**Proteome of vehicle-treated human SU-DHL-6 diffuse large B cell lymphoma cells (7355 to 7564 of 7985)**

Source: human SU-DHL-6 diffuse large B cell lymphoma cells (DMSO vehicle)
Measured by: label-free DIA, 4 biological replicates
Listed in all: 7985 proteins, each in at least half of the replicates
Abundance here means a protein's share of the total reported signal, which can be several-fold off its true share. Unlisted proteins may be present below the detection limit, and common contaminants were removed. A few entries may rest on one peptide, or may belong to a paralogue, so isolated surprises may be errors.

Securin (PTTG1): 0.82 ppm; Polycomb protein SCMH1 (SCMH1): 0.82 ppm; U7 snRNA-associated Sm-like protein LSm10 (LSM10): 0.82 ppm; Rho GTPase-activating protein 6 (ARHGAP6): 0.82 ppm; snRNA-activating protein complex subunit 2 (SNAPC2): 0.82 ppm; E3 ubiquitin-protein ligase Topors (TOPORS): 0.82 ppm; Suppressor of IKBKE 1 (SIKE1): 0.81 ppm; Arginase-2, mitochondrial (ARG2): 0.81 ppm.
Leucine-rich repeat-containing protein 28 (LRRC28): 0.81 ppm; Mastermind-like protein 2 (MAML2): 0.81 ppm; RWD domain-containing protein 3 (RWDD3): 0.81 ppm, detected in 3 of 4; Syntaxin-11 (STX11): 0.81 ppm; Phospholipase ABHD3 (ABHD3): 0.8 ppm, detected in 3 of 4; Major facilitator superfamily domain-containing protein 6 (MFSD6): 0.8 ppm; Neuroepithelial cell-transforming gene 1 protein (NET1): 0.79 ppm; Programmed cell death 1 ligand 1 (CD274): 0.79 ppm.
Kinesin-like protein KIF21B (KIF21B): 0.79 ppm, detected in 3 of 4; Intraflagellar transport protein 122 homolog (IFT122): 0.79 ppm; Chondroitin sulfate N-acetylgalactosaminyltransferase 2 (CSGALNACT2): 0.78 ppm; RING finger protein 37 (UBOX5): 0.78 ppm, detected in 2 of 4; Cocaine esterase (CES2): 0.78 ppm; Copine-7 (CPNE7): 0.78 ppm; Transcription initiation protein SPT3 homolog (SUPT3H): 0.78 ppm; Zinc finger protein 408 (ZNF408): 0.78 ppm.
Single-strand DNA endonuclease ASTE1 (ASTE1): 0.77 ppm; Trafficking protein particle complex subunit 14 (TRAPPC14): 0.77 ppm; MFS-type transporter SLC18B1 (SLC18B1): 0.77 ppm; Jerky protein homolog (JRK): 0.77 ppm; Thiamine pyrophosphokinase 1 (TPK1): 0.77 ppm; E3 ubiquitin-protein ligase RNF34 (RNF34): 0.76 ppm; Dual specificity testis-specific protein kinase 2 (TESK2): 0.76 ppm; Hydroxyacyl-thioester dehydratase type 2, mitochondrial (HTD2): 0.76 ppm, detected in 2 of 4.
Cytoplasmic protein NCK2 (NCK2): 0.76 ppm; PDZ domain-containing protein 11 (PDZD11): 0.76 ppm, detected in 3 of 4; Beclin 1-associated autophagy-related key regulator (ATG14): 0.76 ppm; Mediator of RNA polymerase II transcription subunit 7 (MED7): 0.76 ppm; Protein ABHD18 (ABHD18): 0.76 ppm; HEAT repeat-containing protein 5A (HEATR5A): 0.75 ppm; NAD-dependent protein deacetylase sirtuin-7 (SIRT7): 0.75 ppm; Kelch-like protein 42 (KLHL42): 0.75 ppm.
Zinc finger protein 670 (ZNF670): 0.75 ppm; Fibroblast growth factor receptor-like 1 (FGFRL1): 0.75 ppm; Probable imidazolonepropionase (AMDHD1): 0.75 ppm; tRNA wybutosine-synthesizing protein 4 (LCMT2): 0.75 ppm; Small integral membrane protein 24 (SMIM24): 0.75 ppm; Zinc finger protein 250 (ZNF250): 0.75 ppm, detected in 2 of 4; Uncharacterized protein encoded by LINC02872 (LINC02872): 0.75 ppm, detected in 2 of 4; Treslin (TICRR): 0.74 ppm, detected in 3 of 4.
E3 ubiquitin-protein ligase TRIM62 (TRIM62): 0.74 ppm; GRB10-interacting GYF protein 1 (GIGYF1): 0.74 ppm; Probable inactive tRNA-specific adenosine deaminase-like protein 3 (ADAT3): 0.74 ppm; Transcriptional adapter 2-alpha (TADA2A): 0.74 ppm; Microtubule-associated serine/threonine-protein kinase 1 (MAST1): 0.74 ppm, detected in 3 of 4; Collagen alpha-1(X) chain (COL10A1): 0.74 ppm; tRNA-queuosine alpha-mannosyltransferase (GTDC1): 0.74 ppm; Dol-P-Man:Man(7)GlcNAc(2)-PP-Dol alpha-1,6-mannosyltransferase (ALG12): 0.73 ppm.
Sodium/hydrogen exchanger 8 (SLC9A8): 0.73 ppm; Kelch-like protein 36 (KLHL36): 0.73 ppm; AF4/FMR2 family member 1 (AFF1): 0.73 ppm; Protein phosphatase 1D (PPM1D): 0.73 ppm; TOM1-like protein 2 (TOM1L2): 0.73 ppm; H(+)/Cl(-) exchange transporter 5 (CLCN5): 0.73 ppm, detected in 3 of 4; Protein zer-1 homolog (ZER1): 0.73 ppm; Zinc finger protein 516 (ZNF516): 0.72 ppm.
Zinc finger protein 710 (ZNF710): 0.72 ppm; Angiomotin (AMOT): 0.72 ppm; Ubiquitin carboxyl-terminal hydrolase 43 (USP43): 0.72 ppm; Major intrinsically disordered NOTCH2-binding receptor 1-like (MINAR2): 0.72 ppm, detected in 3 of 4; Armadillo repeat-containing protein 5 (ARMC5): 0.72 ppm; Uroplakin-3b-like protein 1 (UPK3BL1/UPK3BL2): 0.72 ppm, detected in 3 of 4; Ankyrin repeat and IBR domain-containing protein 1 (ANKIB1): 0.72 ppm; Protein-lysine N-methyltransferase EEF2KMT (EEF2KMT): 0.71 ppm.
Bcl-2-like protein 2 (BCL2L2): 0.71 ppm, detected in 2 of 4; CDAN1-interacting nuclease 1 (CDIN1): 0.71 ppm; E3 ubiquitin-protein ligase RLIM (RLIM): 0.71 ppm; Arrestin domain-containing protein 3 (ARRDC3): 0.71 ppm; Winged helix repair factor 1 (WHR1): 0.7 ppm; Guanine nucleotide exchange factor C9orf72 (C9orf72): 0.7 ppm; SIN3-HDAC complex-associated factor (SINHCAF): 0.7 ppm, detected in 2 of 4; Myb/SANT-like DNA-binding domain-containing protein 4 (MSANTD4): 0.7 ppm.
Coiled-coil domain-containing protein 28A (CCDC28A): 0.7 ppm; Transcription regulator protein BACH1 (BACH1): 0.7 ppm; NEDD8-conjugating enzyme UBE2F (UBE2F): 0.7 ppm, detected in 3 of 4; Protein cordon-bleu (COBL): 0.69 ppm, detected in 2 of 4; Protein FAM210B, mitochondrial (FAM210B): 0.69 ppm; TRPM8 channel-associated factor 2 (TCAF2): 0.69 ppm, detected in 3 of 4; Transmembrane protein 115 (TMEM115): 0.69 ppm; Glutathione peroxidase 3 (GPX3): 0.69 ppm.
Serine/threonine-protein kinase Sgk3 (SGK3): 0.69 ppm; Ectodysplasin-A (EDA): 0.68 ppm; Protein O-mannosyl-transferase TMTC3 (TMTC3): 0.68 ppm; Ubiquitin-conjugating enzyme E2 E1 (UBE2E1): 0.68 ppm; Sulfotransferase 1A2 (SULT1A2): 0.68 ppm; Zinc finger and SCAN domain-containing protein 5A (ZSCAN5A): 0.68 ppm; Zinc finger protein 518B (ZNF518B): 0.68 ppm, detected in 2 of 4; Metallo-beta-lactamase domain-containing protein 1 (MBLAC1): 0.68 ppm.
Zinc finger and BTB domain-containing protein 48 (ZBTB48): 0.68 ppm; Semaphorin-4A (SEMA4A): 0.68 ppm, detected in 2 of 4; Glucose-fructose oxidoreductase domain-containing protein 2 (GFOD2): 0.68 ppm; Peptidyl-glycine alpha-amidating monooxygenase (PAM): 0.67 ppm, detected in 3 of 4; Ral guanine nucleotide dissociation stimulator-like 2 (RGL2): 0.67 ppm; BAG family molecular chaperone regulator 3 (BAG3): 0.67 ppm, detected in 2 of 4; LisH domain-containing protein ARMC9 (ARMC9): 0.67 ppm; Cerebellar degeneration-related protein 2 (CDR2): 0.67 ppm.
Protein FAM98C (FAM98C): 0.67 ppm; Endoribonuclease ZC3H12A (ZC3H12A): 0.67 ppm, detected in 3 of 4; Alsin (ALS2): 0.67 ppm; Serine/threonine-protein kinase Kist (UHMK1): 0.67 ppm; Hippocampus abundant transcript 1 protein (MFSD14A): 0.67 ppm; Enhancer of filamentation 1 (NEDD9): 0.66 ppm; Lethal(3)malignant brain tumor-like protein 3 (L3MBTL3): 0.66 ppm; Serine/threonine-protein kinase TNNI3K (TNNI3K): 0.66 ppm.
Rho family-interacting cell polarization regulator 2 (RIPOR2): 0.66 ppm, detected in 3 of 4; Cyclin-dependent kinase 10 (CDK10): 0.66 ppm, detected in 3 of 4; Diacylglycerol kinase theta (DGKQ): 0.66 ppm; Proline-rich protein 14 (PRR14): 0.66 ppm, detected in 3 of 4; D-aminoacyl-tRNA deacylase 2 (DTD2): 0.65 ppm, detected in 3 of 4; Delphilin (GRID2IP): 0.65 ppm, detected in 3 of 4; Protein kinase C zeta type (PRKCZ): 0.65 ppm; Alpha-mannosidase 2x (MAN2A2): 0.64 ppm.
N-acetylneuraminate lyase (NPL): 0.64 ppm; Transforming growth factor beta receptor type 3 (TGFBR3): 0.64 ppm; Protein DPCD (DPCD): 0.64 ppm, detected in 3 of 4; Protein kinase C theta type (PRKCQ): 0.64 ppm; Melanoregulin (MREG): 0.64 ppm; Diacylglycerol O-acyltransferase 1 (DGAT1): 0.64 ppm; Zinc fingers and homeoboxes protein 3 (ZHX3): 0.64 ppm; Solute carrier family 41 member 3 (SLC41A3): 0.64 ppm.
TRAF3-interacting JNK-activating modulator (TRAF3IP3): 0.63 ppm; Elongin BC and Polycomb repressive complex 2-associated protein (EPOP): 0.63 ppm; Tudor domain-containing protein 7 (TDRD7): 0.63 ppm; Ubiquinol-cytochrome c reductase complex assembly factor 4 (UQCC4): 0.63 ppm; Transmembrane protein 128 (TMEM128): 0.63 ppm; WW domain binding protein VOPP1 (VOPP1): 0.63 ppm, detected in 3 of 4; E3 ubiquitin-protein ligase RNF146 (RNF146): 0.63 ppm; AKT-interacting protein (AKTIP): 0.63 ppm, detected in 3 of 4.
E3 ubiquitin-protein ligase RNF144B (RNF144B): 0.62 ppm, detected in 2 of 4; Rho GTPase-activating protein 21 (ARHGAP21): 0.62 ppm, detected in 3 of 4; Serine/threonine-protein kinase 17A (STK17A): 0.62 ppm; Nexilin (NEXN): 0.61 ppm; Reticulon-4 receptor (RTN4R): 0.6 ppm; Ankyrin repeat and SOCS box protein 7 (ASB7): 0.6 ppm; EEIG family member 2 (EEIG2): 0.6 ppm; Atrophin-1 (ATN1): 0.6 ppm.
Histone-lysine N-methyltransferase KMT5C (KMT5C): 0.6 ppm; E3 SUMO-protein ligase PIAS2 (PIAS2): 0.6 ppm; Hereditary hemochromatosis protein (HFE): 0.6 ppm; N-acyl-phosphatidylethanolamine-hydrolyzing phospholipase D (NAPEPLD): 0.59 ppm; Spermatogenesis-associated protein 33 (SPATA33): 0.59 ppm; Laminin subunit beta-1 (LAMB1): 0.59 ppm; Phosphomannomutase 1 (PMM1): 0.59 ppm; Akirin-2 (AKIRIN2): 0.59 ppm.
DDB1- and CUL4-associated factor 10 (DCAF10): 0.59 ppm; tRNA (uracil-5-)-methyltransferase homolog B (TRMT2B): 0.59 ppm; G patch domain-containing protein 2-like (GPATCH2L): 0.58 ppm; BRD4-interacting chromatin-remodeling complex-associated protein (BICRA): 0.58 ppm; Signal-induced proliferation-associated 1-like protein 3 (SIPA1L3): 0.58 ppm; Parvalbumin alpha (PVALB): 0.58 ppm, detected in 2 of 4; BLOC-1-related complex subunit 7 (BORCS7): 0.58 ppm, detected in 2 of 4; 5-azacytidine-induced protein 2 (AZI2): 0.58 ppm, detected in 3 of 4.
3'-5' RNA nuclease TATDN2 (TATDN2): 0.58 ppm; Bromodomain and PHD finger-containing protein 3 (BRPF3): 0.58 ppm; Beta-secretase 1 (BACE1): 0.57 ppm, detected in 2 of 4; Tectonin beta-propeller repeat-containing protein 2 (TECPR2): 0.57 ppm; Single Ig IL-1-related receptor (SIGIRR): 0.57 ppm; Protein TALPID3 (KIAA0586): 0.57 ppm; ER degradation-enhancing alpha-mannosidase-like protein 2 (EDEM2): 0.57 ppm; Transforming growth factor beta-1-induced transcript 1 protein (TGFB1I1): 0.57 ppm.
Voltage-dependent L-type calcium channel subunit beta-3 (CACNB3): 0.57 ppm; PAXIP1-associated glutamate-rich protein 1 (PAGR1): 0.57 ppm; Enoyl-CoA hydratase domain-containing protein 3, mitochondrial (ECHDC3): 0.57 ppm; Chromobox protein homolog 6 (CBX6): 0.57 ppm, detected in 3 of 4; ETS-related transcription factor Elf-4 (ELF4): 0.56 ppm; Peroxynitrite isomerase THAP4 (THAP4): 0.56 ppm; Ataxin-7 (ATXN7): 0.56 ppm; R3H domain-containing protein 2 (R3HDM2): 0.56 ppm.
MRN complex-interacting protein (MRNIP): 0.56 ppm; Zinc finger protein 708 (ZNF708): 0.55 ppm, detected in 3 of 4; E3 ubiquitin-protein ligase TRIM9 (TRIM9): 0.55 ppm, detected in 3 of 4; Bombesin receptor-activated protein C6orf89 (C6orf89): 0.55 ppm, detected in 2 of 4; Interleukin-21 receptor (IL21R): 0.55 ppm; E3 ubiquitin-protein ligase SMURF2 (SMURF2): 0.55 ppm; Synaptogyrin-3 (SYNGR3): 0.55 ppm, detected in 2 of 4; Poly [ADP-ribose] polymerase tankyrase-1 (TNKS): 0.54 ppm, detected in 3 of 4.
Ankyrin repeat domain-containing protein 16 (ANKRD16): 0.54 ppm, detected in 2 of 4; B-cell lymphoma/leukemia 11B (BCL11B): 0.54 ppm; Zinc finger protein 277 (ZNF277): 0.54 ppm; Mitochondrial glycine transporter (SLC25A38): 0.54 ppm; Adenylate cyclase type 9 (ADCY9): 0.54 ppm; Phosphofurin acidic cluster sorting protein 2 (PACS2): 0.53 ppm; Zinc finger protein 551 (ZNF551): 0.53 ppm; Apoptosis-resistant E3 ubiquitin protein ligase 1 (AREL1): 0.53 ppm.
Tectonic-3 (TCTN3): 0.53 ppm; F-box/WD repeat-containing protein 8 (FBXW8): 0.53 ppm; TRAF family member-associated NF-kappa-B activator (TANK): 0.53 ppm, detected in 3 of 4; Vacuolar protein sorting-associated protein 37B (VPS37B): 0.52 ppm; Palmitoyltransferase ZDHHC8 (ZDHHC8): 0.52 ppm; Protein angel homolog 1 (ANGEL1): 0.52 ppm; Histone-lysine N-methyltransferase EZH1 (EZH1): 0.52 ppm; Magnesium transporter NIPA1 (NIPA1): 0.52 ppm.
ETS translocation variant 3 (ETV3): 0.52 ppm; Breast cancer anti-estrogen resistance protein 3 (BCAR3): 0.52 ppm; Centrosomal protein of 290 kDa (CEP290): 0.52 ppm; Opsin-3 (OPN3): 0.51 ppm; Discoidin, CUB and LCCL domain-containing protein 2 (DCBLD2): 0.51 ppm; Zinc finger HIT domain-containing protein 1 (ZNHIT1): 0.51 ppm; Transcription factor Dp-2 (TFDP2): 0.51 ppm; F-BAR domain only protein 2 (FCHO2): 0.5 ppm, detected in 3 of 4.
Metal transporter CNNM2 (CNNM2): 0.5 ppm, detected in 3 of 4; Polypeptide N-acetylgalactosaminyltransferase 6 (GALNT6): 0.5 ppm, detected in 3 of 4.